PER66 Peroxidase 66 in Arabidopsis thaliana

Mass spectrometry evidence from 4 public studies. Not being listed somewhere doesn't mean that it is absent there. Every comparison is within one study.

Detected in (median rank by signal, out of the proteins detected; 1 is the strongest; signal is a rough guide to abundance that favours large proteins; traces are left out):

* root; no. 2400 of 6100 (2 studies, 1400 to 3300)
* whole plant; no. 4400 of 10000 (1 study)

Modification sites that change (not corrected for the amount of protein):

* K109 and/or K112 ubiquitination (K-ε-GG) (Q9LT91): dexamethasone (10 µM, 6 h, VND7 induction) vs mock, in VND7-VP16-GR line, in 10-day-old Arabidopsis thaliana seedlings: quantified only in VND7 DEX (n=4)
* K144 ubiquitination (K-ε-GG) (Q9LT91): dexamethasone (10 µM, 6 h, VND7 induction) vs mock, in VND7-VP16-GR line, in 10-day-old Arabidopsis thaliana seedlings: quantified only in VND7 DEX (n=4)
* K89 ubiquitination (K-ε-GG) (Q9LT91): dexamethasone (10 µM, 6 h, VND7 induction) vs mock, in VND7-VP16-GR line, in 10-day-old Arabidopsis thaliana seedlings: quantified only in VND7 DEX (n=4)